**Efemp2 – EGF-containing fibulin-like extracellular matrix protein 2, Mus musculus**

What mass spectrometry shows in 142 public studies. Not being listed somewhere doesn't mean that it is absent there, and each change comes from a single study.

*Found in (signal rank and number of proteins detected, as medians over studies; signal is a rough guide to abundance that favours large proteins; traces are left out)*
- thoracic aorta  rank 260 of 7900 (1 study)
- middle cerebral artery  rank 160 of 1100 (1 study)
- aortic root  rank 260 of 2400 (1 study)
- ear dermis  rank 250 of 2000 (1 study)
- amniotic fluid  rank 160 of 530 (1 study)
- aorta  rank 470 of 2800 (6 studies, 360 to 830)
- lung fibroblasts  rank 870 of 7100 (1 study)
- cerebrospinal fluid  rank 360 of 1100 (7 studies, 220 to 450)
- ascites  rank 460 of 1500 (2 studies, 420 to 500)
- orthotopic ovarian tumor  rank 430 of 930 (1 study)
- urine  rank 540 of 1300 (2 studies, 390 to 700)
- blood plasma  rank 520 of 830 (5 studies, 270 to 570)
- blood serum  rank 560 of 950 (2 studies, 470 to 660)
- small mesenteric artery  rank 640 of 1100 (1 study)
- skin fibroblasts  rank 1400 of 5400 (1 study)
- cardiac outflow tract  rank 1700 of 6200 (1 study)
- superior mesenteric artery  rank 1100 of 2400 (1 study)
- lymph node fibroblastic reticular cells  rank 1300 of 2800 (1 study)
- tenocytes  rank 1900 of 6200 (1 study)
- cochlea  rank 900 of 1300 (1 study)
- tendon  rank 1200 of 2300 (1 study)
- bronchoalveolar lavage fluid  rank 1100 of 1900 (2 studies, 560 to 1700)
- cecal submucosal edema  rank 1200 of 2100 (1 study)
- mIMCD3 cells  rank 2000 of 5400 (1 study)
- sciatic nerve  rank 2300 of 6700 (4 studies, 1800 to 3000)
- lung  rank 2400 of 6300 (13 studies, middle half 1900 to 2900)
- fibroblasts  rank 2800 of 7900 (1 study)
- embryonic fibroblasts  rank 2500 of 6600 (14 studies, middle half 2100 to 3000)
- podocytes  rank 2700 of 7400 (1 study)
- stomach  rank 2800 of 7700 (3 studies, 2400 to 4000)
- nucleus pulposus  rank 2300 of 4300 (1 study)
- lung tumor  rank 2700 of 5500 (1 study)
- pancreatic cancer cells  rank 3200 of 7100 (1 study)
- skin  rank 2800 of 5500 (2 studies, 1700 to 4000)
- right atrium  rank 2900 of 5500 (2 studies, 2600 to 3100)
- ovary  rank 3200 of 6900 (2 studies, 3000 to 3500)
- jejunum  rank 3400 of 7600 (2 studies, 2600 to 4300)
- colon  rank 3600 of 8200 (4 studies, 3000 to 4000)
- skeletal muscle  rank 3800 of 7500 (2 studies, 3400 to 4300)
- left atrium  rank 3300 of 5500 (1 study)
- dorsal root ganglion  rank 4300 of 8800 (2 studies, 3800 to 4800)
- MIN6 cells  rank 4200 of 8300 (1 study)
- diaphragm  rank 3700 of 6100 (1 study)
- visceral adipose tissue  rank 4500 of 8700 (1 study)
- pancreatic islets  rank 4400 of 8500 (2 studies, 3600 to 5200)
- testis  rank 4700 of 8900 (2 studies, 4200 to 5100)
- lung adenocarcinoma cells  rank 3700 of 5500 (1 study)
- heart  rank 3900 of 6000 (3 studies, 960 to 4200)
- subcutaneous adipose tissue  rank 4800 of 8700 (1 study)
- somites  rank 4500 of 7500 (1 study)
- anterior presomitic mesoderm  rank 4600 of 7500 (1 study)
- posterior presomitic mesoderm  rank 4600 of 7400 (1 study)
- spleen  rank 5100 of 8200 (4 studies, 3600 to 5400)
- small intestine  rank 4600 of 6900 (1 study)
- colon epithelial cells  rank 4800 of 7300 (2 studies, 4700 to 4900)
- kidney glomerulus  rank 5400 of 8800 (1 study)
- brown adipose tissue  rank 5200 of 7900 (1 study)
- large intestine  rank 5100 of 7300 (1 study)
- hepatoma cells  rank 5600 of 8600 (1 study)
- intestine  rank 5600 of 8000 (1 study)
- glomeruli  rank 6600 of 9700 (1 study)

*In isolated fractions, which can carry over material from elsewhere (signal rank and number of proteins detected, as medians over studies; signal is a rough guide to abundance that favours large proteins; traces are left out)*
- pancreatic cancer cells, culture medium  rank 140 of 2800 (1 study)
- dermal fibroblasts, extracellular matrix  rank 52 of 250 (1 study)
- 8661 pancreatic cancer cells, culture medium  rank 170 of 2600 (1 study)
- astrocytes, culture medium  rank 200 of 3400 (1 study)
- 3T3-J2 fibroblasts, culture medium  rank 110 of 1100 (1 study)
- MC3T3-E1 osteoblasts, extracellular vesicles  rank 110 of 650 (1 study)
- dermal fibroblasts, culture medium  rank 99 of 510 (3 studies, 72 to 140)
- embryonic fibroblasts, culture medium  rank 210 of 2300 (2 studies, 110 to 310)
- 9091 pancreatic cancer cells, culture medium  rank 250 of 2700 (1 study)
- fibroblasts, culture medium  rank 280 of 1900 (2 studies, 170 to 390)
- reprogrammed hepatocytes, culture medium  rank 270 of 1700 (1 study)
- MC3T3-E1 cells, matrix vesicles  rank 310 of 1600 (1 study)
- tail tendon, soluble fraction  rank 490 of 2600 (1 study)
- MC38 cells, culture medium  rank 410 of 1800 (1 study)
- cancer-associated fibroblasts, culture medium  rank 840 of 3400 (1 study)

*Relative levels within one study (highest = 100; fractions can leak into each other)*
- right atrium 100, left atrium 69, right ventricle 14
- lung 100, stomach 57, large intestine 38, subcutaneous white adipose tissue 36, down to gonadal adipose tissue 36
- sciatic nerve 100, dorsal root ganglion 45, paw skin 37
- fractions of 4T1 cells: 2800 g pellet 100, motile vesicles 56, small extracellular vesicles 46, large extracellular vesicles 32, down to blebbisomes 10

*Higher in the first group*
- low-quality vs standard-quality feeder layer, medium at 6 h, in conditioned medium of lethally irradiated mouse 3T3-J2 fibroblast feeder cells: 4.4x (n=3)
- low-quality vs standard-quality feeder layer, medium at 16 h, in conditioned medium of lethally irradiated mouse 3T3-J2 fibroblast feeder cells: 3.5x (n=3)
- T-cadherin siRNA vs control siRNA, in C2C12 mouse myotubes: 1.7x (n=4)
- insulin (10 nM, 6 h) vs untreated, in conditioned serum-free medium of differentiated C2C12 myotubes: 2.6x (n=5)
- Acly shRNA knockdown vs control, in mouse C3H10T1/2 cells: 2.5x (n=3)
- A30P alpha-synuclein transgenic vs wild type, at 18 months of age, in cerebrospinal fluid of mice: 1.8x (n=6)
- neonatal vs normal-hearing adult, in cochleae of male BALB/c mice vs cochleae of adult male BALB/c mice: 2.6x (n=3)
- C. rodentium-attached vs non-attached cells, wild-type infection at 6 dpi, in EpCAM+ colonic epithelial cells sorted from distal colon of C57BL/6 mice: 3.1x (n=3)
- CYLD-deficient vs wild-type, day 3 of reprogramming, in mouse embryonic fibroblasts and early iPSC colonies during reprogramming with Yamanaka factors: 10x (n=3)
- CYLD-deficient vs wild-type, day 4 of reprogramming, in mouse embryonic fibroblasts and early iPSC colonies during reprogramming with Yamanaka factors: 3.6x (n=3)
- heterozygous Chchd10 mutant knock-in vs wild type, in heart tissue of mice: 2.5x (n=4)
- Rbm20 P635L knock-in vs wild type, in NP-40 soluble fraction of left ventricles of 14-17 week old mice: 1.5x (n=6)
- Rbm20 R636Q knock-in vs wild type, in NP-40 soluble fraction of left ventricles of 14-17 week old mice: 1.3x (n=6)
- liver-specific Uox knockout vs control, in kidney of mice with hepatocyte-specific Uox deletion and control mice: 2.6x (n=6)
- CDAHFD vs regular chow, in liver of mice: 1.5x (n=6)
- CCl4 vs olive oil control, in liver of male C57BL/6 mice: 2.2x (n=3)
- hepatocyte-specific Atg7 knockout vs control, in cytoplasmic fraction of livers from 3-month-old C57BL/6 mice: 9.4x
- hepatocyte Atg7 knockout with p62 S351A vs control, in cytoplasmic fraction of livers from 3-month-old C57BL/6 mice: 6.8x
- bleomycin-induced fibrosis at day 28 vs healthy day 0, in lung tissue of mice: 1.9x (n=4)
- bleomycin vs saline, in Vcan heterozygous mice, in lung tissue of mice: 5.5x (n=3)
- bleomycin (21 days) vs PBS, in wild type, in lung of adult C57BL/6J mice: 1.6x (n=3)
- anoxia vs normoxia, both in stiff collagen matrix, in NIH 3T3 mouse fibroblasts embedded in 3D collagen type I matrices: 4x (n=3)
- cerulein-induced acute pancreatitis vs sham, in pancreas of mice: 2.7x (n=6)
- beta-cell Vps41 knockout vs floxed control, in pancreatic islets of female mice: 1.7x (n=3)
- Pkp2 conditional knockout vs control, in right ventricle of mice: 1.5x (n=5)
- high-fat diet, L-NAME and chronic hypoxia vs standard chow diet, in right ventricle of adult mice: quantified only in RV RV-HFpEF (n=4)
- smooth muscle-specific LRP1 knockout vs wild type, in superior mesenteric artery of 14-week-old mice: 1.7x (n=4)

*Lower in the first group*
- day 15 vs day 13, in amniotic fluid of mouse fetuses: 4.1x (n=3)
- day 17 vs day 11, in amniotic fluid of mouse fetuses: 8.5x (n=3)
- 1 µM angiotensin II vs control, in small extracellular vesicles from mouse brain endothelial cells: 2.2x (n=3)
- day 3 vs day 0 of reprogramming, wild-type, in mouse embryonic fibroblasts and early iPSC colonies during reprogramming with Yamanaka factors: 6x (n=3)
- 200 nM halofuginone (5 h) vs untreated, in eIF2α S/S cells, in mouse embryonic fibroblasts with wild-type eIF2α (S/S): 1.6x (n=2)
- 200 nM halofuginone (5 h) vs untreated, in eIF2α A/A cells, in mouse embryonic fibroblasts with non-phosphorylatable eIF2α (S51A, A/A): 1.3x (n=2)
- 4 weeks vs 1 week of age, in kidney of C57BL/6J mice: 2.9x (n=10)
- NPLC0393 vs no NPLC0393, both with CCl4, in liver of male C57BL/6 mice: 1.9x (n=3)
- day 21 vs day 7 of osteogenic differentiation, in matrix vesicles isolated from extracellular matrix of MC3T3-E1 mouse osteoblast cultures: 1.4x (n=3)
- osmotic stress (sucrose 450 mosm/L, 24 h) vs control medium, both mock transfected, in mouse embryonic fibroblast (MEF) cells: quantified only in mock control (n=5)
- 14-week-old vs 4-week-old females, in paw skin (dermis and epidermis) of C57BL/6J mice: 1.8x (n=4)
- 4 weeks vs 1 week of age, in spleen of C57BL/6J mice: 2.1x (n=10)

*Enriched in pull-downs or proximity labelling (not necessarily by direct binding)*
- ATG7(2) pull-down vs empty vector pull-down, in anti-FLAG pull-downs from Atg7 knockout mouse embryonic fibroblasts: quantified only in ATG7(2) bait (n=3)

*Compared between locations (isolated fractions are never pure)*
- brain capillary fraction vs whole brain lysate, in Mus musculus: quantified only in brain capillaries (n=4)
- left atrium vs left ventricle, in heart tissue of mice: quantified only in left atrium (n=3)
- lung vs liver, ZT10, in Mus musculus nuclear extract: quantified only in Lung ZT10 (n=3)
- right atrium vs right ventricle, in heart tissue of mice: 6.6x higher (n=3)